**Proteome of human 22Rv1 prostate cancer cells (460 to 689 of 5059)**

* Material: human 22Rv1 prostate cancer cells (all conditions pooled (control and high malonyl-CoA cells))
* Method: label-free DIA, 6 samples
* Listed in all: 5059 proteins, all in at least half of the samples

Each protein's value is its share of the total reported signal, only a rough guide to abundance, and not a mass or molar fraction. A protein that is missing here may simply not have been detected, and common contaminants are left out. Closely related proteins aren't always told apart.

gene	description	amount (%)
EIF2S2	Eukaryotic translation initiation factor 2 subunit 2	0.043
EWSR1	RNA-binding protein EWS	0.043
PSMD3	26S proteasome non-ATPase regulatory subunit 3	0.043
PFAS	Phosphoribosylformylglycinamidine synthase	0.043
PC	Pyruvate carboxylase, mitochondrial	0.043
UBR4	E3 ubiquitin-protein ligase UBR4	0.042
GARS1	Glycine--tRNA ligase	0.042
SAE1	SUMO-activating enzyme subunit 1	0.042
NANS	N-acetylneuraminate-9-phosphate synthase	0.042
GTF2I	General transcription factor II-I	0.042
DDX1	ATP-dependent RNA helicase DDX1	0.042
NUP205	Nuclear pore complex protein Nup205	0.041
PSMA7	Proteasome subunit alpha type-7	0.041
RBM25	RNA-binding protein 25	0.041
RUVBL2	RuvB-like 2	0.041
EEF1B2	Elongation factor 1-beta	0.041
PSMA5	Proteasome subunit alpha type-5	0.041
RPL28	Large ribosomal subunit protein eL28	0.041
DIAPH1	Protein diaphanous homolog 1	0.041
ECH1	Delta(3,5)-Delta(2,4)-dienoyl-CoA isomerase, mitochondrial	0.041
SF3A3	Splicing factor 3A subunit 3	0.041
RAB2A	Ras-related protein Rab-2A	0.041
RBBP4	Histone-binding protein RBBP4	0.041
SMARCC1	SWI/SNF complex subunit SMARCC1	0.041
ATM	Serine-protein kinase ATM	0.041
NAP1L1	Nucleosome assembly protein 1-like 1	0.041
DKC1	H/ACA ribonucleoprotein complex subunit DKC1	0.041
ESYT1	Extended synaptotagmin-1	0.041
EIF3I	Eukaryotic translation initiation factor 3 subunit I	0.041
IARS2	Isoleucine--tRNA ligase, mitochondrial	0.04
H1-10	Histone H1.10	0.04
RPS17	Small ribosomal subunit protein eS17	0.04
SEPTIN2	Septin-2	0.04
PSAP	Prosaposin	0.04
TMED2	Transmembrane emp24 domain-containing protein 2	0.04
DDX46	Probable ATP-dependent RNA helicase DDX46	0.04
NOLC1	Nucleolar and coiled-body phosphoprotein 1	0.04
UBAP2L	Ubiquitin-associated protein 2-like	0.04
ITPR1	Inositol 1,4,5-trisphosphate-gated calcium channel ITPR1	0.04
HSPH1	Heat shock protein 105 kDa	0.039
GART	Trifunctional purine biosynthetic protein adenosine-3	0.039
RPS24	Small ribosomal subunit protein eS24	0.039
GNAI2	Guanine nucleotide-binding protein G(i) subunit alpha-2	0.039
ATAD3A	ATPase family AAA domain-containing protein 3A	0.039
SMC4	Structural maintenance of chromosomes protein 4	0.039
PHB1	Prohibitin 1	0.039
TPM3	Tropomyosin alpha-3 chain	0.039
DDOST	Dolichyl-diphosphooligosaccharide--protein glycosyltransferase 48 kDa subunit	0.039
CDK1	Cyclin-dependent kinase 1	0.039
HNRNPH3	Heterogeneous nuclear ribonucleoprotein H3	0.039
NOP56	Nucleolar protein 56	0.039
LMAN2	Vesicular integral-membrane protein VIP36	0.039
JUP	Junction plakoglobin	0.039
ALDH7A1	Alpha-aminoadipic semialdehyde dehydrogenase	0.038
NARS1	Asparagine--tRNA ligase, cytoplasmic	0.038
PARK7	Parkinson disease protein 7	0.038
MYO1C	Unconventional myosin-Ic	0.038
PSMC4	26S proteasome regulatory subunit 6B	0.038
RASGEF1C	Ras-GEF domain-containing family member 1C	0.038
PDCD4	Programmed cell death protein 4	0.038
CAD	Multifunctional protein CAD	0.038
COPG1	Coatomer subunit gamma-1	0.038
MSH6	DNA mismatch repair protein Msh6	0.038
NUDC	Nuclear migration protein nudC	0.037
PEBP1	Phosphatidylethanolamine-binding protein 1	0.037
RPS29	Small ribosomal subunit protein uS14	0.037
SNRPD3	Small nuclear ribonucleoprotein Sm D3	0.037
CSNK2A1/CSNK2A3	Casein kinase II subunit alpha	0.037
ACIN1	Apoptotic chromatin condensation inducer in the nucleus	0.037
RAB7A	Ras-related protein Rab-7a	0.037
YBX3	Y-box-binding protein 3	0.037
PSMB3	Proteasome subunit beta type-3	0.037
HMGB2	High mobility group protein B2	0.037
HDAC1	Histone deacetylase 1	0.037
CS	Citrate synthase, mitochondrial	0.037
USP7	Ubiquitin carboxyl-terminal hydrolase 7	0.037
PDHB	Pyruvate dehydrogenase E1 component subunit beta, mitochondrial	0.037
ASPH	Aspartyl/asparaginyl beta-hydroxylase	0.036
CAST	Calpastatin	0.036
DPYSL2	Dihydropyrimidinase-related protein 2	0.036
PGD	6-phosphogluconate dehydrogenase, decarboxylating	0.036
PSMA6	Proteasome subunit alpha type-6	0.036
LTA4H	Leukotriene A-4 hydrolase	0.036
DLD	Dihydrolipoyl dehydrogenase, mitochondrial	0.036
YWHAG	14-3-3 protein gamma	0.036
EBP	3-beta-hydroxysteroid-Delta(8),Delta(7)-isomerase	0.036
CAP1	Adenylyl cyclase-associated protein 1	0.036
MTA2	Metastasis-associated protein MTA2	0.036
PPP2CA	Serine/threonine-protein phosphatase 2A catalytic subunit alpha isoform	0.036
PSIP1	PC4 and SFRS1-interacting protein	0.036
SRSF2	Serine/arginine-rich splicing factor 2	0.036
PDS5B	Sister chromatid cohesion protein PDS5 homolog B	0.036
PDCD6IP	Programmed cell death 6-interacting protein	0.036
ABCF1	ATP-binding cassette sub-family F member 1	0.036
GSTO1	Glutathione S-transferase omega-1	0.036
RRP12	RRP12-like protein	0.036
CHORDC1	Cysteine and histidine-rich domain-containing protein 1	0.036
FTH1	Ferritin heavy chain	0.036
NUCB1	Nucleobindin-1	0.036
U2AF2	Splicing factor U2AF 65 kDa subunit	0.036
EIF3L	Eukaryotic translation initiation factor 3 subunit L	0.035
PDCD6	Programmed cell death protein 6	0.035
FHL2	Four and a half LIM domains protein 2	0.035
NUP214	Nuclear pore complex protein Nup214	0.035
LUC7L2	Putative RNA-binding protein Luc7-like 2	0.035
TRIM25	E3 ubiquitin/ISG15 ligase TRIM25	0.035
HUWE1	E3 ubiquitin-protein ligase HUWE1	0.035
CCAR2	Cell cycle and apoptosis regulator protein 2	0.035
BUB3	Mitotic checkpoint protein BUB3	0.035
MACF1	Microtubule-actin cross-linking factor 1, isoforms 1/2/3/4/5	0.035
CDC42	Cell division control protein 42 homolog	0.035
AP2B1	AP-2 complex subunit beta	0.035
RTCB	RNA-splicing ligase RtcB homolog	0.035
PTGS1	Prostaglandin G/H synthase 1	0.035
RANBP1	Ran-specific GTPase-activating protein	0.035
CDV3	Protein CDV3 homolog	0.035
MAPRE1	Microtubule-associated protein RP/EB family member 1	0.034
PRPF6	Pre-mRNA-processing factor 6	0.034
TCOF1	Treacle protein	0.034
PSMB5	Proteasome subunit beta type-5	0.034
TMEM43	Transmembrane protein 43	0.034
CD44	CD44 antigen	0.034
HADH	Hydroxyacyl-coenzyme A dehydrogenase, mitochondrial	0.034
RPS27	Small ribosomal subunit protein eS27	0.034
CCAR1	Cell division cycle and apoptosis regulator protein 1	0.034
IDH1	Isocitrate dehydrogenase [NADP] cytoplasmic	0.034
AIMP1	Aminoacyl tRNA synthase complex-interacting multifunctional protein 1	0.034
PPA2	Inorganic pyrophosphatase 2, mitochondrial	0.033
SRSF3	Serine/arginine-rich splicing factor 3	0.033
CNPY2	Protein canopy homolog 2	0.033
SRSF4	Serine/arginine-rich splicing factor 4	0.033
DCTN1	Dynactin subunit 1	0.033
EPHX1	Epoxide hydrolase 1	0.033
ETFB	Electron transfer flavoprotein subunit beta	0.033
GOLGB1	Golgin subfamily B member 1	0.033
CYB5R3	NADH-cytochrome b5 reductase 3	0.033
STAG2	Cohesin subunit SA-2	0.033
RPS21	Small ribosomal subunit protein eS21	0.033
FAM162A	Protein FAM162A	0.033
RHOA	Transforming protein RhoA	0.033
MARCKS	Myristoylated alanine-rich C-kinase substrate	0.033
RAB1B	Ras-related protein Rab-1B	0.033
EIF2A	Eukaryotic translation initiation factor 2A	0.033
PSMC2	26S proteasome regulatory subunit 7	0.033
EIF3D	Eukaryotic translation initiation factor 3 subunit D	0.033
PSMA3	Proteasome subunit alpha type-3	0.033
TMED7	Transmembrane emp24 domain-containing protein 7	0.033
PSMC1	26S proteasome regulatory subunit 4	0.033
LARP1	La-related protein 1	0.032
ATIC	Bifunctional purine biosynthesis protein ATIC	0.032
RDX	Radixin	0.032
SRSF7	Serine/arginine-rich splicing factor 7	0.032
TBL3	Transducin beta-like protein 3	0.032
ATXN2L	Ataxin-2-like protein	0.032
SNRPB/SNRPN	Small nuclear ribonucleoprotein-associated proteins B and B'	0.032
PLOD3	Multifunctional procollagen lysine hydroxylase and glycosyltransferase LH3	0.032
PFN1	Profilin-1	0.032
EIF3M	Eukaryotic translation initiation factor 3 subunit M	0.032
RPL26L1	Ribosomal protein uL24-like	0.032
WDR3	WD repeat-containing protein 3	0.032
MTREX	Exosome RNA helicase MTR4	0.032
SRPRB	Signal recognition particle receptor subunit beta	0.032
HNRNPUL2	Heterogeneous nuclear ribonucleoprotein U-like protein 2	0.032
ECHS1	Enoyl-CoA hydratase, mitochondrial	0.032
HLTF	Helicase-like transcription factor	0.032
PSMC5	26S proteasome regulatory subunit 8	0.032
SEC24C	Protein transport protein Sec24C	0.032
RPS15	Small ribosomal subunit protein uS19	0.031
ACTR3	Actin-related protein 3	0.031
PSMC3	26S proteasome regulatory subunit 6A	0.031
YARS1	Tyrosine--tRNA ligase, cytoplasmic	0.031
DAZAP1	DAZ-associated protein 1	0.031
CYB5B	Cytochrome b5 type B	0.031
ZFR	Zinc finger RNA-binding protein	0.031
STT3B	Dolichyl-diphosphooligosaccharide--protein glycosyltransferase subunit STT3B	0.031
PSMD13	26S proteasome non-ATPase regulatory subunit 13	0.031
UPF1	Regulator of nonsense transcripts 1	0.031
PFKM	ATP-dependent 6-phosphofructokinase, muscle type	0.031
PSMD11	26S proteasome non-ATPase regulatory subunit 11	0.031
DDX6	Probable ATP-dependent RNA helicase DDX6	0.031
MANF	Mesencephalic astrocyte-derived neurotrophic factor	0.031
DIS3	Exosome complex exonuclease RRP44	0.031
NOP2	28S rRNA (cytosine(4447)-C(5))-methyltransferase	0.031
PDS5A	Sister chromatid cohesion protein PDS5 homolog A	0.03
RPS25	Small ribosomal subunit protein eS25	0.03
HADHB	Trifunctional enzyme subunit beta, mitochondrial	0.03
PMPCA	Mitochondrial-processing peptidase subunit alpha	0.03
U2AF1	Splicing factor U2AF 35 kDa subunit	0.03
PRPS1	Ribose-phosphate pyrophosphokinase 1	0.03
NUDT21	Cleavage and polyadenylation specificity factor subunit 5	0.03
PTPN1	Tyrosine-protein phosphatase non-receptor type 1	0.03
SARS1	Serine--tRNA ligase, cytoplasmic	0.03
COLGALT1	Procollagen galactosyltransferase 1	0.03
HSDL2	Hydroxysteroid dehydrogenase-like protein 2	0.03
GLG1	Golgi apparatus protein 1	0.03
ALDOC	Fructose-bisphosphate aldolase C	0.029
GSTM4	Glutathione S-transferase Mu 4	0.029
CISD1	CDGSH iron-sulfur domain-containing protein 1	0.029
SERPINB1	Leukocyte elastase inhibitor	0.029
P4HA2	Prolyl 4-hydroxylase subunit alpha-2	0.029
TOMM40	Mitochondrial import receptor subunit TOM40 homolog	0.029
COX6A1	Cytochrome c oxidase subunit 6A1, mitochondrial	0.029
SSRP1	FACT complex subunit SSRP1	0.029
RPA1	Replication protein A 70 kDa DNA-binding subunit	0.029
PNPT1	Polyribonucleotide nucleotidyltransferase 1, mitochondrial	0.029
SLC25A11	Mitochondrial 2-oxoglutarate/malate carrier protein	0.029
STAT3	Signal transducer and activator of transcription 3	0.029
SLC7A5	Large neutral amino acids transporter small subunit 1	0.029
CAT	Catalase	0.029
S100A4	Protein S100-A4	0.029
SLC25A1	Tricarboxylate transport protein, mitochondrial	0.029
MTDH	Protein LYRIC	0.029
ATP5PO	ATP synthase peripheral stalk subunit OSCP, mitochondrial	0.029
GNB1	Guanine nucleotide-binding protein G(I)/G(S)/G(T) subunit beta-1	0.029
RBM39	RNA-binding protein 39	0.029
HCFC1	Host cell factor 1	0.029
MFF	Mitochondrial fission factor	0.029
S100P	Protein S100-P	0.028
USP14	Ubiquitin carboxyl-terminal hydrolase 14	0.028
SARNP	SAP domain-containing ribonucleoprotein	0.028
UBE2I	SUMO-conjugating enzyme UBC9	0.028
ACACA	Acetyl-CoA carboxylase 1	0.028
VASP	Vasodilator-stimulated phosphoprotein	0.028
SLIRP	SRA stem-loop-interacting RNA-binding protein, mitochondrial	0.028
HK1	Hexokinase-1	0.028
VAT1	Synaptic vesicle membrane protein VAT-1 homolog	0.028
CSDE1	Cold shock domain-containing protein E1	0.028
SRP14	Signal recognition particle 14 kDa protein	0.028
HPDL	4-hydroxyphenylpyruvate dioxygenase-like protein	0.028
ZNF326	DBIRD complex subunit ZNF326	0.028